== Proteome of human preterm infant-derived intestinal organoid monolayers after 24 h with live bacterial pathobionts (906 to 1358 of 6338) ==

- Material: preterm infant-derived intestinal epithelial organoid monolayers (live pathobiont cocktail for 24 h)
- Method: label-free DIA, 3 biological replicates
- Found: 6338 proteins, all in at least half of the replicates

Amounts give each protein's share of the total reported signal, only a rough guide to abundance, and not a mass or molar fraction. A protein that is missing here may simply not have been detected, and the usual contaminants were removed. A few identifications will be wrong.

906. ESD: 130 ppm
907. TMEM167A: 130 ppm
908. PRPS2/PRPS1: 130 ppm
909. ABRACL: 130 ppm
910. VASP: 130 ppm
911. AARS1: 130 ppm
912. DNPH1: 120 ppm
913. SEC61B: 120 ppm
914. STOML2: 120 ppm
915. PURA: 120 ppm
916. SEC24C: 120 ppm
917. P4HA2: 120 ppm
918. TWF2: 120 ppm
919. ERLIN2: 120 ppm
920. DDX6: 120 ppm
921. GNL1: 120 ppm
922. HM13: 120 ppm
923. NDUFS3: 120 ppm
924. ASPH: 120 ppm
925. GMPPB: 120 ppm
926. SLC5A1: 120 ppm
927. HSDL2: 120 ppm
928. ABHD11: 120 ppm
929. TXNL1: 120 ppm
930. ERGIC1: 120 ppm
931. IQGAP2: 120 ppm
932. SPINT1: 120 ppm
933. PSMD14: 120 ppm
934. TM9SF4: 120 ppm
935. EWSR1: 120 ppm
936. MTHFD1: 120 ppm
937. PDCD10: 120 ppm
938. LGMN: 120 ppm
939. TRIM28: 120 ppm
940. SLC25A11: 120 ppm
941. PKP2: 120 ppm
942. CKAP4: 120 ppm
943. PGM3: 120 ppm
944. EPRS1: 120 ppm
945. AOC1: 120 ppm
946. SEC61A1: 120 ppm
947. HEXB: 120 ppm
948. PPP1CA: 120 ppm
949. PGM1: 120 ppm
950. NAPRT: 120 ppm
951. IARS1: 120 ppm
952. DLAT: 120 ppm
953. BAG6: 120 ppm
954. CTSH: 120 ppm
955. NOP56: 120 ppm
956. EIF4H: 120 ppm
957. NDUFS2: 120 ppm
958. HEBP2: 120 ppm
959. NDUFS7: 120 ppm
960. CD63: 120 ppm
961. CD46: 120 ppm
962. RAB18: 120 ppm
963. AK1: 120 ppm
964. CNPY2: 120 ppm
965. PPP1CB: 120 ppm
966. MYO18A: 120 ppm
967. PSMA3: 120 ppm
968. KTN1: 120 ppm
969. ADD3: 120 ppm
970. SLC30A1: 120 ppm
971. ERAP1: 120 ppm
972. CLTB: 120 ppm
973. DCTN2: 120 ppm
974. SPCS2: 120 ppm
975. ILF2: 120 ppm
976. PRPF19: 120 ppm
977. NT5DC1: 110 ppm
978. PLCD1: 110 ppm
979. CAMK2B/CAMK2G: 110 ppm
980. JPT1: 110 ppm
981. EHD1: 110 ppm
982. USP5: 110 ppm
983. ETF1: 110 ppm
984. TARS1: 110 ppm
985. CLU: 110 ppm
986. ACP1: 110 ppm
987. RPS6KA3: 110 ppm
988. ACOX2: 110 ppm
989. PABPC1: 110 ppm
990. PDCD4: 110 ppm
991. PLOD1: 110 ppm
992. SYPL1: 110 ppm
993. PPP2R2A: 110 ppm
994. TMX1: 110 ppm
995. U2AF2: 110 ppm
996. LGALS7: 110 ppm
997. PCYT2: 110 ppm
998. APMAP: 110 ppm
999. LYPLA1: 110 ppm
1000. EIF3G: 110 ppm
1001. CSNK2A1: 110 ppm
1002. FAM3C: 110 ppm
1003. G6PD: 110 ppm
1004. QARS1: 110 ppm
1005. STX7: 110 ppm
1006. DDX39B: 110 ppm
1007. CRYZ: 110 ppm
1008. TRAP1: 110 ppm
1009. EHHADH: 110 ppm
1010. TPT1: 110 ppm
1011. DNAJC3: 110 ppm
1012. CAD: 110 ppm
1013. ACBD5: 110 ppm
1014. PEPD: 110 ppm
1015. SNTB1: 110 ppm
1016. NDUFS1: 110 ppm
1017. EIF4B: 110 ppm
1018. ATP6V0D1: 110 ppm
1019. VNN1: 110 ppm
1020. RALY: 110 ppm
1021. HDGF: 110 ppm
1022. PYM1: 110 ppm
1023. GBE1: 110 ppm
1024. DPP3: 110 ppm
1025. DPP4: 110 ppm
1026. EIF5: 110 ppm
1027. RBM47: 110 ppm
1028. GHITM: 110 ppm
1029. RRAS: 110 ppm
1030. SNRPD2: 110 ppm
1031. TMPO: 110 ppm
1032. GUSB: 110 ppm
1033. MEP1A: 110 ppm
1034. MCU: 110 ppm
1035. STX12: 110 ppm
1036. CD9: 110 ppm
1037. WARS1: 110 ppm
1038. ABHD14B: 110 ppm
1039. UQCRH: 110 ppm
1040. ANXA1: 110 ppm
1041. VPS29: 110 ppm
1042. NCEH1: 110 ppm
1043. DNAJA3: 110 ppm
1044. UQCRB: 110 ppm
1045. MAN2A1: 110 ppm
1046. MAP4: 110 ppm
1047. ALDH3A2: 110 ppm
1048. USP9X: 110 ppm
1049. ADI1: 110 ppm
1050. MTAP: 110 ppm
1051. SELENBP1: 110 ppm
1052. EPB41L1: 110 ppm
1053. VPS35: 110 ppm
1054. PDCD6: 110 ppm
1055. PAPSS2: 110 ppm
1056. PCMT1: 110 ppm
1057. HNRNPAB: 110 ppm
1058. ANKRD22: 110 ppm
1059. ACOX3: 110 ppm
1060. DEK: 110 ppm
1061. NSFL1C: 100 ppm
1062. ABCC3: 100 ppm
1063. PAFAH1B3: 100 ppm
1064. EIF2S3/EIF2S3B: 100 ppm
1065. GARS1: 100 ppm
1066. MAPK3: 100 ppm
1067. MT1B: 100 ppm
1068. TEP1: 100 ppm
1069. NAGA: 100 ppm
1070. PDK1: 100 ppm
1071. UBE2I: 100 ppm
1072. AP2A2: 100 ppm
1073. DHX15: 100 ppm
1074. PSAT1: 100 ppm
1075. NUCB1: 100 ppm
1076. BID: 100 ppm
1077. MT1H: 100 ppm
1078. NDUFA8: 100 ppm
1079. ARPC1A: 100 ppm
1080. ANXA7: 100 ppm
1081. RTCB: 100 ppm
1082. TMED5: 100 ppm
1083. NDUFB10: 100 ppm
1084. TOP1: 100 ppm
1085. PSMD1: 100 ppm
1086. ATP6V1A: 100 ppm
1087. FDXR: 100 ppm
1088. SRP14: 100 ppm
1089. SARG: 100 ppm
1090. SEC13: 100 ppm
1091. FCGRT: 100 ppm
1092. MCTS1: 100 ppm
1093. NDUFS8: 100 ppm
1094. TFAP2A: 100 ppm
1095. TARDBP: 100 ppm
1096. MTCH2: 100 ppm
1097. SH3GL1: 100 ppm
1098. RUVBL2: 100 ppm
1099. ME1: 100 ppm
1100. CISD2: 100 ppm
1101. UBE2M: 100 ppm
1102. DTYMK: 99 ppm
1103. SF3B3: 99 ppm
1104. CEACAM1: 99 ppm
1105. PDS5B: 99 ppm
1106. KIF13B: 99 ppm
1107. RCN1: 99 ppm
1108. KARS1: 99 ppm
1109. SNX9: 99 ppm
1110. GRHPR: 98 ppm
1111. EIF2S1: 98 ppm
1112. HEPH: 98 ppm
1113. AFG3L2: 98 ppm
1114. BRI3BP: 98 ppm
1115. PBDC1: 98 ppm
1116. SEC11A: 98 ppm
1117. LAMP1: 97 ppm
1118. SF1: 97 ppm
1119. USP14: 97 ppm
1120. PPP2CA: 97 ppm
1121. GSTA1/GSTA2/GSTA3: 97 ppm
1122. FAF2: 97 ppm
1123. NAXE: 97 ppm
1124. NNT: 97 ppm
1125. LETM1: 97 ppm
1126. SGPL1: 97 ppm
1127. LPCAT3: 97 ppm
1128. TPD52L2: 97 ppm
1129. EIF4A3: 96 ppm
1130. CPOX: 96 ppm
1131. PSMD12: 96 ppm
1132. HDLBP: 96 ppm
1133. SRSF9: 96 ppm
1134. CPNE3: 96 ppm
1135. EIF3M: 96 ppm
1136. TMEM33: 96 ppm
1137. COPE: 96 ppm
1138. DNAJA2: 96 ppm
1139. C8orf82: 95 ppm
1140. HEXA: 95 ppm
1141. CMBL: 95 ppm
1142. ALPI: 95 ppm
1143. LLGL2: 95 ppm
1144. PAK2: 95 ppm
1145. VTA1: 95 ppm
1146. SET: 95 ppm
1147. PSMD3: 94 ppm
1148. AP2A1: 94 ppm
1149. LIN7C: 94 ppm
1150. EIF3C: 94 ppm
1151. CXADR: 94 ppm
1152. DYNC1LI2: 94 ppm
1153. ANP32B: 93 ppm
1154. CCT6B: 93 ppm
1155. FARSA: 93 ppm
1156. PPP1R7: 93 ppm
1157. MPDU1: 93 ppm
1158. MAOA: 93 ppm
1159. HMGA1: 93 ppm
1160. TMCO1: 93 ppm
1161. CDC73: 93 ppm
1162. PUF60: 92 ppm
1163. OGDHL: 92 ppm
1164. IARS2: 92 ppm
1165. ABHD10: 92 ppm
1166. NEDD8: 92 ppm
1167. EIF4E: 92 ppm
1168. DEPTOR: 92 ppm
1169. NDUFC2: 92 ppm
1170. LMNB2: 92 ppm
1171. TFAM: 92 ppm
1172. TRIM25: 92 ppm
1173. ELOB: 92 ppm
1174. ARRB1: 91 ppm
1175. DDB1: 91 ppm
1176. CYFIP1: 91 ppm
1177. ALYREF: 91 ppm
1178. MAPK1: 91 ppm
1179. MFGE8: 91 ppm
1180. PLPBP: 91 ppm
1181. PSMD8: 91 ppm
1182. TSPAN13: 91 ppm
1183. ARL1: 90 ppm
1184. AP1G1: 90 ppm
1185. CHMP5: 90 ppm
1186. PSMD7: 90 ppm
1187. GRN: 90 ppm
1188. DAD1: 90 ppm
1189. FAM3B: 90 ppm
1190. FLII: 90 ppm
1191. OCLN: 90 ppm
1192. VAPB: 90 ppm
1193. OTUB1: 90 ppm
1194. ACOT2/ACOT1: 90 ppm
1195. ITPR3: 89 ppm
1196. GBP2: 89 ppm
1197. AGPS: 89 ppm
1198. MVK: 89 ppm
1199. DCXR: 89 ppm
1200. PSMC4: 89 ppm
1201. ST14: 89 ppm
1202. ITGAV: 89 ppm
1203. PAG1: 88 ppm
1204. LBR: 88 ppm
1205. LRPAP1: 88 ppm
1206. IPO7: 88 ppm
1207. AIMP2: 88 ppm
1208. HIBCH: 88 ppm
1209. FIS1: 88 ppm
1210. PFN2: 88 ppm
1211. RUSF1: 88 ppm
1212. GNA13: 88 ppm
1213. BPHL: 88 ppm
1214. HMGB2: 88 ppm
1215. FAHD1: 87 ppm
1216. RSU1: 87 ppm
1217. DNPEP: 87 ppm
1218. ARHGAP1: 87 ppm
1219. KHDRBS1: 87 ppm
1220. HMOX2: 87 ppm
1221. ZZEF1: 87 ppm
1222. RPS27L: 86 ppm
1223. STXBP2: 86 ppm
1224. PSMD5: 86 ppm
1225. NMT1: 86 ppm
1226. CSNK1A1: 86 ppm
1227. H2BC5: 86 ppm
1228. GALK1: 86 ppm
1229. EPHX2: 86 ppm
1230. SNRPD1: 86 ppm
1231. UFL1: 85 ppm
1232. GALM: 85 ppm
1233. ALPP/ALPI/ALPG: 85 ppm
1234. LRRFIP1: 85 ppm
1235. CALU: 85 ppm
1236. RPL37A: 85 ppm
1237. HSPH1: 85 ppm
1238. CHMP2B: 85 ppm
1239. GNPNAT1: 84 ppm
1240. GCN1: 84 ppm
1241. SLC25A10: 84 ppm
1242. CACYBP: 84 ppm
1243. LPCAT4: 84 ppm
1244. RHPN2: 84 ppm
1245. FTL: 84 ppm
1246. NIT1: 84 ppm
1247. MAGT1: 84 ppm
1248. MMUT: 84 ppm
1249. ARHGAP18: 84 ppm
1250. CARHSP1: 83 ppm
1251. SPR: 83 ppm
1252. ITGA2: 83 ppm
1253. CDC37: 83 ppm
1254. TGM2: 83 ppm
1255. NSF: 83 ppm
1256. RAB8B: 83 ppm
1257. HID1: 83 ppm
1258. SLIRP: 83 ppm
1259. EIF3F: 82 ppm
1260. TAX1BP3: 82 ppm
1261. LSR: 82 ppm
1262. CAPN5: 82 ppm
1263. ME2: 82 ppm
1264. PTMS: 82 ppm
1265. SCFD1: 82 ppm
1266. AGRN: 82 ppm
1267. GYG1: 82 ppm
1268. ARF5: 81 ppm
1269. RABL6: 81 ppm
1270. SYNGR2: 81 ppm
1271. KLC4: 81 ppm
1272. ACAT1: 81 ppm
1273. ACTR1B/ACTR1A: 81 ppm
1274. SMS: 81 ppm
1275. CCAR2: 81 ppm
1276. PRKAR2A: 81 ppm
1277. ANXA13: 81 ppm
1278. SYNJ2BP: 81 ppm
1279. EIF3H: 81 ppm
1280. QDPR: 81 ppm
1281. NIPSNAP2: 81 ppm
1282. SLC27A2: 81 ppm
1283. CDV3: 81 ppm
1284. DAZAP1: 81 ppm
1285. SACM1L: 80 ppm
1286. TM7SF2: 80 ppm
1287. CLDN4: 80 ppm
1288. EIF3E: 80 ppm
1289. RAB5B: 80 ppm
1290. MMAB: 80 ppm
1291. SLC3A2: 80 ppm
1292. TDP2: 80 ppm
1293. NT5C2: 80 ppm
1294. ESYT2: 80 ppm
1295. SDCBP2: 80 ppm
1296. COL17A1: 80 ppm
1297. CHMP1B: 80 ppm
1298. ACSL4: 80 ppm
1299. AIMP1: 79 ppm
1300. MGAT1: 79 ppm
1301. UFD1: 79 ppm
1302. CBX3: 79 ppm
1303. PRKDC: 79 ppm
1304. PADI2: 79 ppm
1305. RETREG3: 79 ppm
1306. PABPN1/BCL2L2: 79 ppm
1307. DOP1B: 79 ppm
1308. NUP155: 79 ppm
1309. EHBP1L1: 79 ppm
1310. DDAH2: 78 ppm
1311. TMT1B: 78 ppm
1312. SAMM50: 78 ppm
1313. MATR3: 78 ppm
1314. RALYL: 78 ppm
1315. CTPS2: 78 ppm
1316. VARS1: 78 ppm
1317. RO60: 78 ppm
1318. ATP5MJ: 78 ppm
1319. VKORC1: 77 ppm
1320. EPHX1: 77 ppm
1321. LONP1: 77 ppm
1322. PPCS: 77 ppm
1323. OVCA2: 77 ppm
1324. RAB21: 77 ppm
1325. GET3: 77 ppm
1326. RPL36AL: 77 ppm
1327. FUBP1: 77 ppm
1328. WASF2: 76 ppm
1329. SARNP: 76 ppm
1330. RBM39: 76 ppm
1331. WBP2: 76 ppm
1332. SPCS3: 76 ppm
1333. SEC14L2: 76 ppm
1334. NAPA: 76 ppm
1335. DDRGK1: 76 ppm
1336. PDLIM4: 76 ppm
1337. CASP3: 76 ppm
1338. AKR1C3: 76 ppm
1339. HNRNPA0: 76 ppm
1340. GORASP2: 76 ppm
1341. NAPG: 76 ppm
1342. CD47: 76 ppm
1343. PRKCD: 75 ppm
1344. SIAE: 75 ppm
1345. IDH3B: 75 ppm
1346. YIPF4: 75 ppm
1347. EIF4G1: 75 ppm
1348. ACOT13: 75 ppm
1349. ATP6V1G1: 75 ppm
1350. OXSR1: 75 ppm
1351. ABI1: 75 ppm
1352. GCHFR: 75 ppm
1353. GALK2: 75 ppm
1354. KIAA2013: 75 ppm
1355. SELENOF: 75 ppm
1356. CAB39L/CAB39: 75 ppm
1357. SERBP1: 75 ppm
1358. SLC25A13: 75 ppm